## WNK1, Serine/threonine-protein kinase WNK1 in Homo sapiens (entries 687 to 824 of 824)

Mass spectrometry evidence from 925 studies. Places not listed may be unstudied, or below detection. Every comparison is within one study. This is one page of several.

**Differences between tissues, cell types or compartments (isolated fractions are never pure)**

• isolated cerebral vessels vs bulk cortical tissue, in cortical brain tissue of healthy adult humans: 4.3x lower (n=4)
• nucleus vs cytoplasm in mock-infected cells, in Homo sapiens cultured cells: 24x lower (n=4)
• epithelium overlying fibroblastic foci vs IPF alveoli, in laser-capture microdissected formalin-fixed lung tissue from humans: 3.7x lower (n=11)
• fibroblastic foci vs IPF alveoli, in laser-capture microdissected formalin-fixed lung tissue from humans: 13x lower (n=12)
• HCT116 vs HCT15 cells, both with BSA vehicle, in Homo sapiens: 1.5x lower (n=6)
• nuclear fraction vs cytoplasmic fraction, in Homo sapiens HEK293F cells: 2.8x lower (n=4)
• microsomes vs cell lysate, in human HEK293T cells expressing cleavable epitope-tagged REEP5: 1.7x lower (n=3)
• microsomes vs cell lysate, in human HEK293T cells expressing cleavable epitope-tagged SEC61b: 1.6x lower (n=3)
• HepG2 cells vs PH5CH hepatocytes, in Homo sapiens: 2x lower (n=3)
• HLE cells vs PH5CH hepatocytes, in Homo sapiens: 1.6x higher (n=3)
• neurites vs somata, wild-type ZNF804A, in Homo sapiens iPSC-derived cortical neurons: 2.1x higher (n=5)
• KURAMOCHI vs CAOV3 cells, in Homo sapiens: 2.2x lower (n=6)
• liver sinusoidal endothelial cells vs hepatocytes, in Homo sapiens: 5.4x higher (n=3)
• nucleus vs whole cell input, in human neural stem cells: 2.9x lower (n=4)
• nucleus vs cytosol, in human neural stem cells: 3.6x lower (n=4)
• hSYN1::dTomato+ neurons vs SOX2::EGFP+ progenitors at day 60, in Homo sapiens: 1.3x lower (n=3)
• hSYN1::dTomato+ neurons vs SOX2::EGFP+ progenitors at day 90, in Homo sapiens: 1.4x lower (n=3)
• PC3 vs 22RV1 cells, both vehicle controls in full medium, in Homo sapiens: 2.7x lower (n=2)
• white matter vs cortex in control brain, in laser-microdissected formalin-fixed post-mortem human brain tissue: 2.6x higher (n=3)

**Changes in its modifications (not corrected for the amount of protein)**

• S11 phosphorylation (Q9H4A3): 10% serum (10 min) vs untreated, in human HaCaT cells: 6.9x higher (n=4)
• S11 phosphorylation (Q9H4A3): 10% serum (10 min) vs untreated, in human ML-1 cells: 1.7x higher (n=4)
• S1208 phosphorylation (Q9H4A3): okadaic acid vs untreated, in human retinal pigment epithelial cells: 3.2x higher (n=3)
• S1261 phosphorylation (Q9H4A3): CRP-XL (10 µg/ml, 5 min) vs resting, in washed blood platelets from healthy adult volunteers: 3x lower (n=5)
• S1261 phosphorylation (Q9H4A3): 10% serum (10 min) vs untreated, in human cardiac myocytes (HCM) in culture: 2.5x lower (n=4)
• S1261 phosphorylation (Q9H4A3): 10% serum (10 min) vs untreated, in human HaCaT cells: 2.4x lower (n=4)
• S1261 phosphorylation (Q9H4A3): 10% serum (10 min) vs untreated, in human ML-1 cells: 2.6x lower (n=4)
• S1261 phosphorylation (Q9H4A3): vvDD-IL2 vaccinia virus infection vs mock, in human PANC-1 pancreatic carcinoma cells: 1.6x higher (n=4)
• S1261 phosphorylation (Q9H4A3): DYRK1B-SFB overexpression (doxycycline, 36 h) vs DYRK1B control line, in human RPE1 epithelial cells: 3.3x higher (n=2)
• S1261 phosphorylation (Q9H4A3): 2 µM rosiglitazone vs solvent control, in differentiated human SGBS adipocytes at day 12: quantified only in rosiglitazone (n=4)
• S1299 phosphorylation (Q9H4A3): 10% serum (10 min) vs untreated, in human cardiac myocytes (HCM) in culture: 1.7x higher (n=4)
• S167 phosphorylation (Q9H4A3): HBSS starvation (1 h) vs fed DMEM, in human A549 cells: 1.9x higher (n=6)
• S167 phosphorylation (Q9H4A3): 24 h after ionizing irradiation vs not irradiated, scrambled shRNA, in human ACHN kidney cancer cells with scrambled shRNA: 11x higher (n=4)
• S167 phosphorylation (Q9H4A3): 30 min anti-IgM stimulation vs unstimulated, both with DMSO solvent, in human BL-2 Burkitt lymphoma cells: 1.4x lower (n=2)
• S167 phosphorylation (Q9H4A3): CRP-XL (10 µg/ml, 5 min) vs resting, in washed blood platelets from healthy adult volunteers: 1.6x higher (n=5)
• S167 phosphorylation (Q9H4A3): 10% serum (10 min) vs untreated, in human HaCaT cells: 6x higher (n=4)
• S167 phosphorylation (Q9H4A3): 10% serum (10 min) vs untreated, in human ML-1 cells: 2.2x higher (n=4)
• S167 phosphorylation (Q9H4A3): cisplatin for 24 h vs untreated, V5 control cells, in human OVCAR5 ovarian cancer cells: 2.8x higher (n=4)
• S167 phosphorylation (Q9H4A3): 2 µM rosiglitazone vs solvent control, in differentiated human SGBS adipocytes at day 12: 2.5x higher (n=4)
• S167 phosphorylation (Q9H4A3): insulin (10 nM, 15 min) vs unstimulated, in human SH-SY5Y neuroblastoma cells, serum-starved for 4 h: 2x higher (n=5)
• S167 phosphorylation (Q9H4A3): IGF-1 (10 nM, 15 min) vs unstimulated, in human SH-SY5Y neuroblastoma cells, serum-starved for 4 h: 1.9x higher (n=6)
• S167 phosphorylation (Q9H4A3): 1Ins analog (10 nM, 15 min) vs unstimulated, in human SH-SY5Y neuroblastoma cells, serum-starved for 4 h: 1.7x higher (n=6)
• S167 phosphorylation (Q9H4A3): SCF (8 min) vs untreated, in human skin-derived mast cells cultured from skin: 2.7x higher (n=3)
• S167 phosphorylation (Q9H4A3): SCF (30 min) vs untreated, in human skin-derived mast cells cultured from skin: 1.9x higher (n=3)
• S167 phosphorylation (Q9H4A3): SCF (8 min) vs untreated, in human skin-derived mast cells cultured from foreskin tissue: 2.7x higher (n=3)
• S167 phosphorylation (Q9H4A3): SCF (30 min) vs untreated, in human skin-derived mast cells cultured from foreskin tissue: 1.9x higher (n=3)
• S167 phosphorylation (Q9H4A3): 8 days vs 0 min of differentiation, in human pluripotent stem cells differentiating into cerebral organoids: 1.3x lower (n=4)
• S170 phosphorylation (Q9H4A3): 10% serum (10 min) vs untreated, in human BT-474 cells: 4.5x lower (n=4)
• S170 phosphorylation (Q9H4A3): USP7 inhibitor (2 h) vs untreated, in human retinal pigment epithelial cells: 1.4x higher (n=3)
• S170 phosphorylation (Q9H4A3): USP7 inhibitor (4 h) vs untreated, in human retinal pigment epithelial cells: 1.6x higher (n=2)
• S170 phosphorylation (Q9H4A3): okadaic acid vs untreated, in human retinal pigment epithelial cells: 2.6x higher (n=3)
• S174 phosphorylation (Q9H4A3): CT45 siRNA vs control siRNA, carboplatin, in human 59M ovarian cancer cells: 2x lower (n=4)
• S1849 phosphorylation (Q9H4A3): hypertonic shock for 5 min vs untreated control, in human WTC11 induced pluripotent stem cells in pluripotency medium: 4.3x higher (n=4)
• S185 phosphorylation (Q9H4A3): USP7 inhibitor (4 h) vs untreated, in human retinal pigment epithelial cells: 1.5x lower (n=2)
• S185 phosphorylation (Q9H4A3): okadaic acid vs untreated, in human retinal pigment epithelial cells: 1.4x lower (n=3)
• S19 phosphorylation (Q9H4A3): MRTX1257 (24 h) vs DMSO, in human MIA PaCa-2 pancreatic cancer cells: 1.4x lower (n=4)
• S19 phosphorylation (Q9H4A3): DYRK1B-SFB overexpression (doxycycline, 36 h) vs DYRK1B control line, in human RPE1 epithelial cells: 1.5x lower (n=2)
• S1959 phosphorylation (Q9H4A3): 30 min anti-IgM stimulation vs unstimulated, both with DMSO solvent, in human BL-2 Burkitt lymphoma cells: 2.1x higher (n=2)
• S1978 phosphorylation (Q9H4A3): 30 min anti-IgM stimulation vs unstimulated, both with DMSO solvent, in human BL-2 Burkitt lymphoma cells: 1.5x higher (n=2)
• S1978 phosphorylation (Q9H4A3): orthochromatic stage vs polychromatophilic stage, in FACS-sorted erythroid cells from in vitro differentiation of human CD34+ hematopoietic stem and progenitor cells: 6.7x higher (n=4)
• S1978 phosphorylation (Q9H4A3): 10% serum (10 min) vs untreated, in human ML-1 cells: 1.7x lower (n=4)
• S1978 phosphorylation (Q9H4A3): 2 µM rosiglitazone vs solvent control, in differentiated human SGBS adipocytes at day 12: 11x higher (n=4)
• S1978 phosphorylation (Q9H4A3): differentiated adipocytes (solvent) vs preadipocytes, in differentiated human SGBS adipocytes at day 12 vs human SGBS preadipocytes: 5.6x lower (n=4)
• S1978 phosphorylation (Q9H4A3): SCF (8 min) vs untreated, in human skin-derived mast cells cultured from skin: 2.9x higher (n=3)
• S1978 phosphorylation (Q9H4A3): SCF (30 min) vs untreated, in human skin-derived mast cells cultured from skin: 5.3x higher (n=3)
• S1978 phosphorylation (Q9H4A3): SCF (8 min) vs untreated, in human skin-derived mast cells cultured from foreskin tissue: 2.9x higher (n=3)
• S1978 phosphorylation (Q9H4A3): SCF (30 min) vs untreated, in human skin-derived mast cells cultured from foreskin tissue: 5.3x higher (n=3)
• S198 phosphorylation (Q9H4A3): vvDD-IL2 vaccinia virus infection vs mock, in human PANC-1 pancreatic carcinoma cells: 1.5x higher (n=4)
• S2 phosphorylation (Q9H4A3): USP7 inhibitor (2 h) vs untreated, in human retinal pigment epithelial cells: 1.5x lower (n=3)
• S2 phosphorylation (Q9H4A3): USP7 inhibitor (4 h) vs untreated, in human retinal pigment epithelial cells: 1.8x lower (n=2)
• S2 phosphorylation (Q9H4A3): okadaic acid vs untreated, in human retinal pigment epithelial cells: 1.6x lower (n=3)
• S2011 phosphorylation (Q9H4A3): CT45 siRNA vs control siRNA, untreated, in human 59M ovarian cancer cells: 1.9x higher (n=4)
• S2011 phosphorylation (Q9H4A3): cisplatin for 24 h vs untreated, V5 control cells, in human OVCAR5 ovarian cancer cells: 2.9x higher (n=4)
• S2011 phosphorylation (Q9H4A3): cisplatin for 24 h vs untreated, V5-CT45 cells, in human OVCAR5 ovarian cancer cells: 4.2x higher (n=4)
• S2012 phosphorylation (Q9H4A3): cisplatin for 24 h vs untreated, V5-CT45 cells, in human OVCAR5 ovarian cancer cells: 6x higher (n=4)
• S2027 phosphorylation (Q9H4A3): 30 min anti-IgM stimulation vs unstimulated, both with DMSO solvent, in human BL-2 Burkitt lymphoma cells: 1.4x higher (n=2)
• S2027 phosphorylation (Q9H4A3): differentiated adipocytes (solvent) vs preadipocytes, in differentiated human SGBS adipocytes at day 12 vs human SGBS preadipocytes: 1.8x higher (n=4)
• S2029 phosphorylation (Q9H4A3): 30 min anti-IgM stimulation vs unstimulated, both with DMSO solvent, in human BL-2 Burkitt lymphoma cells: 1.4x higher (n=2)
• S2029 phosphorylation (Q9H4A3): MRTX1257 (24 h) vs DMSO, in human NCI-H358 lung cancer cells: 2.1x higher (n=4)
• S2029 phosphorylation (Q9H4A3): activation for 6 h vs unstimulated, in human Jurkat T cells: 1.9x higher (n=3)
• S2029 phosphorylation (Q9H4A3): MRTX1257 (24 h) vs DMSO, in human MIA PaCa-2 pancreatic cancer cells: 1.4x higher (n=4)
• S2029 phosphorylation (Q9H4A3): cisplatin for 24 h vs untreated, V5 control cells, in human OVCAR5 ovarian cancer cells: 6.3x higher (n=4)
• S2029 phosphorylation (Q9H4A3): cisplatin for 24 h vs untreated, V5-CT45 cells, in human OVCAR5 ovarian cancer cells: 3.5x higher (n=4)
• S2029 phosphorylation (Q9H4A3): differentiated adipocytes (solvent) vs preadipocytes, in differentiated human SGBS adipocytes at day 12 vs human SGBS preadipocytes: 1.8x higher (n=4)
• S2029 phosphorylation (Q9H4A3): MRTX1257 (72 h) vs DMSO, in human SW837 colorectal cancer cells: 1.5x higher (n=4)
• S2032 phosphorylation (Q9H4A3): 30 min anti-IgM stimulation vs unstimulated, both with DMSO solvent, in human BL-2 Burkitt lymphoma cells: 1.4x higher (n=2)
• S2032 phosphorylation (Q9H4A3): Prostetin (250 nM, 1 h) vs DMSO, both stimulated with bFGF, in human D425 medulloblastoma cells: 5x higher (n=3)
• S2032 phosphorylation (Q9H4A3): MRTX1257 (24 h) vs DMSO, in human NCI-H358 lung cancer cells: 1.5x lower (n=4)
• S2032 phosphorylation (Q9H4A3): activation for 15 min vs unstimulated, in human Jurkat T cells: 2x higher (n=3)
• S2032 phosphorylation (Q9H4A3): FGF4 (1 h) vs untreated, in human MCF-7 breast cancer cells: 3.2x higher (n=3)
• S2032 phosphorylation (Q9H4A3): cisplatin for 24 h vs untreated, V5-CT45 cells, in human OVCAR5 ovarian cancer cells: 2.1x higher (n=4)
• S2032 phosphorylation (Q9H4A3): DYRK1A(WT)-SFB overexpression vs parental, in human RPE-1 retinal pigment epithelial cells: 1.4x higher (n=4)
• S2032 phosphorylation (Q9H4A3): differentiated adipocytes (solvent) vs preadipocytes, in differentiated human SGBS adipocytes at day 12 vs human SGBS preadipocytes: 2x higher (n=4)
• S2037 phosphorylation (Q9H4A3): 30 min anti-IgM stimulation vs unstimulated, both with DMSO solvent, in human BL-2 Burkitt lymphoma cells: 2x higher (n=2)
• S2038 phosphorylation (Q9H4A3): 2 µM rosiglitazone vs solvent control, in differentiated human SGBS adipocytes at day 12: 1.8x lower (n=4)
• S2038 phosphorylation (Q9H4A3): differentiated adipocytes (solvent) vs preadipocytes, in differentiated human SGBS adipocytes at day 12 vs human SGBS preadipocytes: 3x higher (n=4)
• S2140 phosphorylation (Q9H4A3): cisplatin for 24 h vs untreated, V5-CT45 cells, in human OVCAR5 ovarian cancer cells: 10x higher (n=4)
• S2140 phosphorylation (Q9H4A3): 4 days vs 0 min of differentiation, in human pluripotent stem cells differentiating into cerebral organoids: 1.5x higher (n=4)
• S2140 phosphorylation (Q9H4A3): 8 days vs 0 min of differentiation, in human pluripotent stem cells differentiating into cerebral organoids: 1.4x higher (n=4)
• S2145 phosphorylation (Q9H4A3): 10% serum (10 min) vs untreated, in human HaCaT cells: 8.4x lower (n=4)
• S2270 phosphorylation (Q9H4A3): CRP-XL (10 µg/ml, 5 min) vs resting, in washed blood platelets from healthy adult volunteers: 2x higher (n=5)
• S2270 phosphorylation (Q9H4A3): 2 µM rosiglitazone vs solvent control, in differentiated human SGBS adipocytes at day 12: 1.7x higher (n=4)
• S2270 phosphorylation (Q9H4A3): differentiated adipocytes (solvent) vs preadipocytes, in differentiated human SGBS adipocytes at day 12 vs human SGBS preadipocytes: 6.1x higher (n=4)
• S2286 phosphorylation (Q9H4A3): 10% serum (10 min) vs untreated, in human cardiac myocytes (HCM) in culture: 5.8x lower (n=4)
• S2286 phosphorylation (Q9H4A3): 10% serum (10 min) vs untreated, in human HaCaT cells: 2.4x higher (n=4)
• S2370 phosphorylation (Q9H4A3): DYRK1A(WT)-SFB overexpression vs parental, in human RPE-1 retinal pigment epithelial cells: 1.5x lower (n=4)
• S2370 phosphorylation (Q9H4A3): kinase-dead DYRK1A(K188R)-SFB vs wild-type DYRK1A-SFB overexpression, in human RPE-1 retinal pigment epithelial cells: 1.5x higher (n=4)
• S2372 phosphorylation (Q9H4A3): CT45 siRNA vs control siRNA, untreated, in human 59M ovarian cancer cells: 1.7x lower (n=4)
• S2372 phosphorylation (Q9H4A3): CT45 siRNA vs control siRNA, carboplatin, in human 59M ovarian cancer cells: 1.9x lower (n=4)
• S2372 phosphorylation (Q9H4A3): SARS-CoV-2 infection (24 h) vs mock, in human A549-ACE2 cells: 1.6x higher (n=3)
• S2372 phosphorylation (Q9H4A3): CRP-XL (10 µg/ml, 5 min) vs resting, in washed blood platelets from healthy adult volunteers: 1.3x higher (n=5)
• S2372 phosphorylation (Q9H4A3): 10% serum (10 min) vs untreated, in human DLD-1 cells: 1.6x higher (n=4)
• S2372 phosphorylation (Q9H4A3): 10% serum (10 min) vs untreated, in human HaCaT cells: 5.7x higher (n=4)
• S2372 phosphorylation (Q9H4A3): glucagon vs vehicle, in human hepatocellular carcinoma cells, phosphopeptide-enriched: 1.8x higher (n=4)
• S2372 phosphorylation (Q9H4A3): 10% serum (10 min) vs untreated, in human ML-1 cells: 1.7x higher (n=4)
• S2372 phosphorylation (Q9H4A3): DYRK1B-SFB overexpression (doxycycline, 36 h) vs DYRK1B control line, in human RPE1 epithelial cells: 1.6x higher (n=2)
• S2372 phosphorylation (Q9H4A3): differentiated adipocytes (solvent) vs preadipocytes, in differentiated human SGBS adipocytes at day 12 vs human SGBS preadipocytes: quantified only in preadipocytes (n=4)
• S2372 phosphorylation (Q9H4A3): SCF (8 min) vs untreated, in human skin-derived mast cells cultured from skin: quantified only in SCF 8 min (n=3)
• S2372 phosphorylation (Q9H4A3): SCF (30 min) vs untreated, in human skin-derived mast cells cultured from skin: quantified only in SCF 30 min (n=3)
• S2372 phosphorylation (Q9H4A3): SCF (8 min) vs untreated, in human skin-derived mast cells cultured from foreskin tissue: quantified only in SCF 8 min (n=3)
• S2372 phosphorylation (Q9H4A3): SCF (30 min) vs untreated, in human skin-derived mast cells cultured from foreskin tissue: quantified only in SCF 30 min (n=3)
• S2372 phosphorylation (Q9H4A3): hypertonic shock for 5 min vs untreated control, in human WTC11 induced pluripotent stem cells in pluripotency medium: 4.7x higher (n=4)
• S31 phosphorylation (Q9H4A3): 30 min anti-IgM stimulation vs unstimulated, both with DMSO solvent, in human BL-2 Burkitt lymphoma cells: 1.7x lower (n=2)
• S31 phosphorylation (Q9H4A3): vvDD-IL2 vaccinia virus infection vs mock, in human PANC-1 pancreatic carcinoma cells: 1.4x lower (n=4)
• S31 phosphorylation (Q9H4A3): copanlisib plus subasumstat (24 h) vs vehicle control (24 h), in human pancreatic ductal adenocarcinoma cells: 2.4x lower (n=3)
• S382 phosphorylation (Q9H4A3): 10% serum (10 min) vs untreated, in human BT-474 cells: 3.3x lower (n=4)
• S382 phosphorylation (Q9H4A3): 10% serum (10 min) vs untreated, in human cardiac myocytes (HCM) in culture: 3.4x lower (n=4)
• S382 phosphorylation (Q9H4A3): 10% serum (10 min) vs untreated, in human DLD-1 cells: 15x lower (n=4)
• S382 phosphorylation (Q9H4A3): 10% serum (10 min) vs untreated, in human ML-1 cells: 2.1x higher (n=4)
• S382 phosphorylation (Q9H4A3): 8 days vs 0 min of differentiation, in human pluripotent stem cells differentiating into cerebral organoids: 1.3x lower (n=4)
• S599 phosphorylation (Q9H4A3): 10% serum (10 min) vs untreated, in human HaCaT cells: 4x higher (n=4)
• S599 phosphorylation (Q9H4A3): monkeypox virus infection (24 h) vs mock, in human foreskin fibroblast HFF-1 cells: quantified only in MPXV 24 h (n=5)
• S599 phosphorylation (Q9H4A3): 10% serum (10 min) vs untreated, in human ML-1 cells: 2.8x higher (n=4)
• S599 phosphorylation (Q9H4A3): okadaic acid vs untreated, in human retinal pigment epithelial cells: 1.7x higher (n=3)
• T2245 phosphorylation (Q9H4A3): activation for 6 h vs unstimulated, in human Jurkat T cells: 2.5x lower (n=3)
• T2245 phosphorylation (Q9H4A3): 10% serum (10 min) vs untreated, in human ML-1 cells: 2.6x higher (n=4)
• T2382 phosphorylation (Q9H4A3): 30 min anti-IgM stimulation vs unstimulated, both with DMSO solvent, in human BL-2 Burkitt lymphoma cells: 2.3x higher (n=2)
• Y2276 phosphotyrosine (Q9H4A3): pirtobrutinib vs DMSO in wild-type BTK cells, in human TMD8 lymphoma cells expressing BTK: 1.7x higher (n=2)
• Y2276 phosphotyrosine (Q9H4A3): pirtobrutinib vs DMSO in BTK L528W cells, in human TMD8 lymphoma cells expressing BTK: 1.6x higher (n=3)